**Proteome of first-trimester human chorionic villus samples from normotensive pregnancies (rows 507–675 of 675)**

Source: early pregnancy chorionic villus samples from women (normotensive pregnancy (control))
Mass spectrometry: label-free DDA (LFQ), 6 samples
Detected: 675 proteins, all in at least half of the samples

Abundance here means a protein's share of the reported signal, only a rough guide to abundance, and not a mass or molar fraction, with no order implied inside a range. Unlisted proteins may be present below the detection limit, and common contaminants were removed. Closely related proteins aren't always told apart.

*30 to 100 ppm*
ADAM12; AIMP1; AK2; ARHGDIA; ARL6IP4; ATP6V1E1; BAG2; C3; CACYBP; COL4A2; COL6A1; CP; CRELD1; DAG1; DMTN; DSP; EEF1A1/EEF1A1P5/EEF1A2; ERC1; F2; FOLR2; FSTL3; FTL; GADD45GIP1; GFER; GRB2; GSTP1.
HYOU1; IGHG2; LAMP2; LIN28B; MEAF6; MYL9; NDUFA2; NDUFS6; NUCB2; PACSIN3; PBXIP1; PRRC2A; PSG2; RPS17; RPS3A; RPS5; S100A13; SBSPON; SCARB2; SDF2; SDF4; SEC61B; SH3BGRL; SKP1; SLAIN2; SRSF11.
SSB; STX8; SYF2; TIMP2; TMED4; TMEM40; TOR1AIP1; VCAN; ZMAT2; ZNF207; ZNF830.

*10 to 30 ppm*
ADGRG1; ASPH; BACC1; BAX; BCL7C; C2orf49; CCDC86; CD163; CD5L; CD93; CEBPB; CETN2.
CHLSN; COBLL1; COL6A2; COX5A; CPSF6; CRIM1; CTSD; DCTN2; DNAJB1; DNAJB9; EFHD1; EIF1.
ENO1; EPN1; EVA1B; F11R; FTH1; GM2A; GPLD1; H1-1; HGF; HMG20A; HNRNPH1; HNRNPH3.
HSPA8; IGKV3-20; IK; ITGA6; KTN1; LMO7; LRP1; LSM4; LTBP2; LUC7L3; MAP7; MAPRE1.
MRPS31; NAP1L4; NASP; NONO; NUDT9; NUP50; PALM; PDCD10; PDCD5; PDIA4; POLR1G; PPP1R14B.
PURA; RAB11A/RAB11B; RBMS1/RBMS3; RGS10; RNASE2; RPL23; RPL36; RTRAF; SAFB2; SEC22B; SERPINH1; SNCG.
SNRPD3; SNX12; SP1; SPARC; SRRM2; TCERG1; TIMM13; TRA2A; VASP; ZNF593.

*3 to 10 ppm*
ADGRE5; ARPC5L; BLVRB; BST1; CDKN1C; CLEC3B; CWC27; DNAJC17; FAM13A; HABP2.
IKBIP; IRF2BP2; JUP; LRRFIP1; MAP7D2; MDH2; NDUFA5; NECAP2; RRP15; SVBP.
SYNCRIP; TACC2; TOM1; USF2.